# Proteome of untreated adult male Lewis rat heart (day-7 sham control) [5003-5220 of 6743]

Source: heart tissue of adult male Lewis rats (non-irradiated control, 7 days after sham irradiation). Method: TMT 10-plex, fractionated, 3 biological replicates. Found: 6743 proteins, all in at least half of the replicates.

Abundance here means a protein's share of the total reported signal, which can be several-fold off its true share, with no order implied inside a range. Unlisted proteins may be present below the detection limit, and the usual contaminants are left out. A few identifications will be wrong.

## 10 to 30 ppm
* A0A0G2JXG5 – Uncharacterized protein
* A0A0G2K5T3 – Uncharacterized protein
* Aaas – Achalasia, adrenocortical insufficiency, alacrimia (Allgrove, triple-A) (Predicted), isoform CRA_a [D3ZNS8]
* AABR07011733.1 – LINE-1 retrotransposable element ORF1 protein [A0A0G2K1W6]
* Acot3 – Acyl-CoA thioesterase 3 [A0A0G2K4M8]
* Adam15 – Disintegrin and metalloproteinase domain-containing protein 15 [Q9QYV0]
* Aga – N(4)-(Beta-N-acetylglucosaminyl)-L-asparaginase [P30919]
* Ago3 – Protein argonaute-3 [F1LUS2]
* Aif1l – Allograft inflammatory factor 1-like [D3ZRD9]
* Aktip – AKT-interacting protein [Q5FVH4]
* Alg3 – Dol-P-Man:Man(5)GlcNAc(2)-PP-Dol alpha-1,3-mannosyltransferase [F1M8K7]
* Amfr – Autocrine motility factor receptor [A0A0G2K437]
* Ap4b1 – AP complex subunit beta [D4AD35]
* Apaf1 – Apoptotic protease-activating factor 1 [Q9EPV5]
* Arhgap29 – Rho GTPase-activating protein 29 [Q5PQJ5]
* Asnsd1 – Asparagine synthetase domain-containing 1 [D3ZWR3]
* Atf7 – Atf7 protein [B0BMY0]
* Atg13 – Autophagy-related protein 13 [D3ZA45]
* Atg14 – Beclin 1-associated autophagy-related key regulator [D4A4K3]
* Atg5 – Autophagy protein 5 [A0A0G2KAB9]
* Atp6ap1 – ATPase, H+ transporting, lysosomal accessory protein 1 [Q6IRF8]
* B3gat3 – Galactosylgalactosylxylosylprotein 3-beta-glucuronosyltransferase [B2GV35]
* Bcl2l1 – Bcl-2-like protein 1 [Q7TS62]
* Bnip3l – BNIP3L protein [Q8VBW4]
* Bola2 – BolA family member 2 [D4A9P7]
* Bst1 – ADP-ribosyl cyclase/cyclic ADP-ribose hydrolase 2 [Q63072]
* Cactin – Cactin, spliceosome C complex subunit [B2GUU0]
* Calcrl – Calcitonin gene-related peptide type 1 receptor [Q63118]
* Casp1 – Caspase 1, isoform CRA_b [F1LQZ4]
* Ccdc88c – Coiled-coil domain-containing 88C [D4A9W1]
* Ccnl1 – Cyclin L1 [B1WBN1]
* Ccny – Cyclin Y [F1MA89]
* Cdh11 – Cadherin 11 [F1MAH6]
* Cdr2l – Cerebellar degeneration-related protein 2-like [D4ABP3]
* Cfap20 – Cilia- and flagella-associated protein 20 [A0A0H2UI05]
* Cfd – Complement factor D [P32038]
* Chchd1 – Coiled-coil-helix-coiled-coil-helix domain containing 1 (Predicted), isoform CRA_a [B5DER5]
* Cidea – Cell death-inducing DFFA-like effector a [D4ACH9]
* Cilp – Cartilage intermediate layer protein [D3ZGB8]
* Cldnd1 – Claudin domain containing 1, isoform CRA_b [G3V674]
* Cog1 – Cog1 protein [B5DFI1]
* Colgalt2 – Collagen beta(1-O)galactosyltransferase 2 [D3Z9Z7]
* Commd4 – COMM domain containing 4 (Predicted), isoform CRA_c [A0A0G2K6N9]
* Commd9 – Neuroprotective protein 9 [B3SVE6]
* Cpne8 – Copine 8 [B5DEX3]
* Crtapl1 – Cartilage-associated protein-like 1 [A0A096MK61]
* Ctdnep1 – CTD nuclear envelope phosphatase 1 [Q3B7T6]
* Dcaf5 – DDB1 and CUL4-associated factor 5 [G3V6K4]
* Dchs1 – Protocadherin-16 [D4ACX8]
* Ddo – D-aspartate oxidase [D3ZDM7]
* Dhps – Deoxyhypusine synthase [Q6AY53]
* Dhrs3 – Dehydrogenase/reductase (SDR family) member 3 [Q3B7V0]
* Dhx38 – DEAH-box helicase 38 [D4A321]
* Diaph2 – Diaphanous-related formin 2 [A0A0G2JTM1]
* Dnajc21 – DnaJ heat shock protein family (Hsp40) member C21 [A0A0G2QC19]
* Dock11 – Dedicator of cytokinesis 11 [A0A0G2JV16]
* Dph6 – Diphthine--ammonia ligase [Q5M9F5]
* Dr1 – Protein Dr1 [Q5XI68]
* Eci3 – Enoyl-Coenzyme A delta isomerase 3 [A0A0G2K277]
* Ehmt1 – Euchromatic histone lysine methyltransferase 1 [A0A0G2K889]
* Elmsan1 – ELM2 and Myb/SANT domain-containing 1 [D4ACA6]
* Elp6 – Elongator complex protein 6 [B2RYG8]
* Entpd6 – Ectonucleoside triphosphate diphosphohydrolase 6 [Q9ER31]
* Exoc6b – Exocyst complex component [A0A0G2JYR1]
* Fam135a – Family with sequence similarity 135, member A [D3ZVB3]
* Fam160b2 – Fam160b2 protein [B5DEJ2]
* Fbxo4 – F-box only protein 4 (Predicted) [D3ZIH4]
* Fbxw11 – F-box and WD repeat domain-containing 11 [A0A0G2JVE0]
* Fcna – Ficolin (Collagen/fibrinogen domain containing) 1 [Q5M8B4]
* Fdx2 – Ferredoxin 1-like [D4A8N2]
* Fhip1b – FHF complex subunit HOOK-interacting protein 1B [Q66H54]
* Galc – Galactosylceramidase [G3V6H1]
* Get1 – Guided entry of tail-anchored proteins factor 1 [Q6P6S5]
* Hikeshi – Protein Hikeshi [Q5M808]
* Hlcs – Holocarboxylase synthetase [D4AA38]
* Hook1 – Hook homolog 1 (Drosophila) (Predicted) [D3ZB48]
* Ift81 – Intraflagellar transport protein 81 homolog [D4A562]
* Ikbkb – Inhibitor of kappaB kinase beta, isoform CRA_b [G3V8H5]
* Ikzf5 – IKAROS family zinc finger 5 [D3ZBK4]
* Ints10 – Ints10 protein [B2RYP7]
* Iqsec2 – IQ motif and Sec7 domain 2 [A0A0G2JZX5]
* Itga2b – Integrin subunit alpha 2b [D3ZAC0]
* Iws1 – Protein IWS1 homolog [A0A0G2JWE3]
* Kbtbd12 – Uncharacterized protein [A0A0G2K982]
* Kif3a – Kinesin-like protein [F1LQZ3]
* Klhl24 – Kelch-like protein 24 [Q56A24]
* Klhl42 – Kelch-like family, member 42 [D4A9Z3]
* Lamc2 – Laminin subunit gamma 2 [F1LRH4]
* Larp4 – La ribonucleoprotein 4 [A0A0G2K8A9]
* LOC100911713 – Protein C10-like [D3ZMS0]
* LOC360919 – Similar to alpha-fetoprotein [F7FAY5]
* Lrrc17 – Leucine-rich repeat-containing 17 [Q6AYD0]
* Lrrc8d – Volume-regulated anion channel subunit LRRC8D [A0A0H2UHA3]
* Lysmd3 – LysM and putative peptidoglycan-binding domain-containing protein 3 [Q5M836]
* Lztr1 – Leucine-zipper-like transcription regulator 1 [B5DFI4]
* Manba – Beta-mannosidase [Q4FZV0]
* Map7d2 – MAP7 domain-containing protein 2 [D4A4L4]
* Mbl2 – Mannose-binding protein C [P08661]
* Mcm3ap – Minichromosome maintenance complex component 3-associated protein [A0A0G2JV99]
* Med10 – Mediator of RNA polymerase II transcription subunit 10 [D4A7K6]
* Med12 – Mediator complex subunit 12 [A0A096MKF8]
* Med20 – Mediator of RNA polymerase II transcription subunit 20 [Q5XIE9]
* Micu2 – Calcium uptake protein 2, mitochondrial [F1LMJ8]
* Mier1 – Mier1 protein [B4F7F2]
* Mkln1 – Muskelin [Q99PV3]
* Mmgt1 – ER membrane protein complex subunit 5 [B5DF51]
* Mrto4 – Ribosome assembly factor mrt4 [F1LTU4]
* Mthfd2l – Probable bifunctional methylenetetrahydrofolate dehydrogenase/cyclohydrolase 2 [A0A0G2KAP2]
* Mtss1 – MTSS1, I-BAR domain-containing [D3ZYM5]
* Mvb12a – Multivesicular body subunit 12A [Q6P777]
* Myorg – Myogenesis-regulating glycosidase [D4AE63]
* Ncdn – Neurochondrin [O35095]
* Ncor2 – Nuclear receptor co-repressor 2 [D3ZXN9]
* Nenf – Neudesin [Q6IUR5]
* NET – Transporter [Q63380]
* Neurl2 – Neuralized E3 ubiquitin protein ligase 2 [B0BMZ0]
* Nmnat1 – Nicotinamide-nucleotide adenylyltransferase [A0JPJ0]
* Nol7 – Nucleolar protein 7 [D3ZAQ6]
* Nos1ap – Nitric oxide synthase 1 adaptor protein isoform e [A0A0F7L1S7]
* Npr1 – Atrial natriuretic peptide receptor 1 [P18910]
* Nr2c2 – Nuclear receptor subfamily 2 group C member 2 [P55094]
* Nt5m – 5',3'-nucleotidase, mitochondrial [D4A5J2]
* Nudcd2 – NudC domain-containing protein 2 [Q5M823]
* Nudt16l1 – Nudt16l1 protein [Q3B8R8]
* Oard1 – O-acyl-ADP-ribose deacylase 1 [A0A0G2K831]
* Oas1a – 2'-5'-oligoadenylate synthase 1A [G3V9A4]
* Ophn1 – Oligophrenin-1 [P0CAX5]
* Papss1 – 3'-phosphoadenosine 5'-phosphosulfate synthase 1 [A0A0G2K0L0]
* Parp10 – Poly [ADP-ribose] polymerase [D3ZZ94]
* Pde4d – 3',5'-cyclic-AMP phosphodiesterase 4D [P14270]
* Phaf1 – Phagosome assembly factor 1 [O08654]
* Phax – Phosphorylated adapter RNA export protein [Q63068]
* Phf3 – PHD finger protein 3 [D3ZKI5]
* Pip4p1 – Type 1 phosphatidylinositol 4,5-bisphosphate 4-phosphatase [Q5PPM8]
* Pkia – cAMP-dependent protein kinase inhibitor alpha [P63249]
* Pla2g16 – HRAS-like suppressor 3 [A0A0G2JTD0]
* Plscr3 – Phospholipid scramblase 3 [Q6QBQ4]
* Plxna2 – Plexin A2 [D3ZWP6]
* Pnisr – PNN-interacting serine and arginine-rich protein [F1MAQ8]
* Polr3d – Polymerase (RNA) III (DNA directed) polypeptide D [Q4FZS9]
* Pomgnt2 – Protein O-linked-mannose beta-1,4-N-acetylglucosaminyltransferase 2 [Q5NDF0]
* Pomt1 – Protein O-mannosyl-transferase 1 [Q99PR0]
* Prkch – Protein kinase C eta type [Q64617]
* Prpf39 – Pre-mRNA-processing factor 39 [D4A5S9]
* Psmg1 – Down syndrome critical region homolog 2 (Human) (Predicted), isoform CRA_b [D4AAH6]
* Ptgs1 – Prostaglandin G/H synthase 1 [Q63921]
* Rab13 – Ras-related protein Rab-13 [P35286]
* Rab9a – Ras-related protein Rab-9A [Q99P75]
* Rabgap1l – RAB GTPase-activating protein 1-like [D3ZKH6]
* Rapgef1 – Rap guanine nucleotide exchange factor 1 [F1M8L9]
* Rbm42 – RNA-binding protein 42 [Q6AXT7]
* Rcn3 – Reticulocalbin 3 [A0A0G2K022]
* Rfc2 – Replication factor C subunit 2 [Q641W4]
* RGD1304884 – Similar to RIKEN cDNA 6430548M08 [D4A3C2]
* RGD1307929 – Similar to CG14967-PA [F1LSX1]
* RGD1309779 – Similar to ENSANGP00000021391 [D3ZSK9]
* RGD1559575 – Similar to novel protein [F1LVT9]
* Rit1 – Ras-like without CAAX 1 [D3ZJH4]
* Rmdn2 – Regulator of microtubule dynamics protein 2 [Q498D5]
* Rnase4 – Ribonuclease 4 [O55004]
* Rnf11l1 – Ring finger protein 11-like 1 [A0A0G2JZP9]
* Rnf2 – E3 ubiquitin-protein ligase RING2 [Q4KLY4]
* Rnf20 – Ring finger protein 20 [D3ZYQ9]
* Rnf40 – E3 ubiquitin-protein ligase BRE1B [Q8CJB9]
* Rrm2b – Ribonucleotide reductase M2 B (TP53 inducible) (Predicted) [D4ADQ1]
* Rrp36 – Ribosomal RNA-processing 36 [D3ZDJ5]
* Rrs1 – Ribosome biogenesis regulatory protein homolog [A1A5P2]
* Samd4a – Protein Smaug homolog 1 [A0A0G2JUK8]
* Saysd1 – SAYSvFN domain-containing protein 1 [D3ZQ21]
* Scamp4 – Secretory carrier-associated membrane protein 4 [Q9ET20]
* Scly – Selenocysteine lyase [Q68FT9]
* Sdhaf4 – RCG43539, isoform CRA_a [D4A7Q3]
* Selenos – Selenoprotein S [Q8VHV8]
* Serpinb1a – Leukocyte elastase inhibitor A [Q4G075]
* Sf3b4 – Splicing factor 3B subunit 4 [Q6AYL5]
* Sh3pxd2a – SH3 and PX domains 2A [A0A0G2JX92]
* Slc25a16 – Slc25a16 protein [B2GV20]
* Slc30a5 – Solute carrier family 30 (Zinc transporter), member 5 (Predicted) [D3ZY54]
* Slc4a4 – Anion exchange protein [A0A0H2UHB7]
* Smg5 – SMG5 nonsense mediated mRNA decay factor [E9PU03]
* Snx14 – Sorting nexin 14 [D3ZLX0]
* Snx33 – Sorting nexin [D4A3X7]
* Sra1 – Steroid receptor RNA activator 1 [G3V8C6]
* Ssfa2 – Sperm specific antigen 2 (Predicted) [D3ZLC3]
* St3gal6 – ST3 beta-galactoside alpha-2,3-sialyltransferase 6 [Q569D2]
* Stab1 – Stabilin 1 [D3ZWH1]
* Stim2 – Stromal interaction molecule 2 [D4A5X1]
* Stk4 – Serine/threonine kinase 4 [D4A648]
* Surf2 – Surfeit 2 [Q6PCU1]
* Syt7 – Synaptotagmin-7 [Q62747]
* Tbc1d10b – TBC1 domain family, member 10b [D3ZSY8]
* Tcirg1 – V-type proton ATPase subunit a [Q2I6B0]
* Tdrkh – RCG51933, isoform CRA_b [Q6PCT7]
* Tek – Endothelial-specific receptor tyrosine kinase [D3ZCD0]
* Thg1l – Probable tRNA(His) guanylyltransferase [Q5M965]
* Tlk2 – Tousled-like kinase 2 [F1LPP2]
* Tm6sf1 – Transmembrane 6 superfamily member 1 [A0A0G2JZS3]
* Tmbim6 – Bax inhibitor 1 [P55062]
* Tmem101 – Tmem101 protein [Q5RJN6]
* Tmem184b – Tmem184b protein [Q499S3]
* Tmem205 – RGD1563250 (Predicted), isoform CRA_a [D3ZJZ0]
* Tom1l1 – Uncharacterized protein [B5DFM1]
* Tra2a – Tra2a protein [B1WC25]
* Trmt1l – tRNA (guanine(27)-N(2))-dimethyltransferase [Q496Z9]
* Trnau1ap – tRNA selenocysteine 1-associated protein 1 [Q9QZI7]
* Ttc33 – Similar to osmosis responsive factor (Predicted), isoform CRA_a [D3ZBZ9]
* Tubb1 – Tubulin beta chain [M0R8B6]
* Tubb3 – Tubulin beta-3 chain [Q4QRB4]
* Tut7 – Zinc finger CCHC-type containing 6 [D3ZKR9]
* Ubap1 – Ubiquitin-associated protein 1 [Q5XIS7]
* Ube2j1 – Ubiquitin-conjugating enzyme E2, J1 [D4ABY4]
* Uhrf1bp1 – UHRF1-binding protein 1 [D3ZMR2]
* Usf1 – Transcription factor USF-1 [O35410]
* Vezt – Vezatin [Q5XI52]
* Vps51 – Vacuolar protein sorting-associated protein 51 homolog [F1M4I4]
* Vrk2 – Vaccinia-related kinase 2 [A0A0G2JVP1]
* Xaf1 – XIAP-associated factor 1 [D3ZPQ3]
* Zfyve19 – Similar to Zinc finger, FYVE domain containing 19 [Q499R6]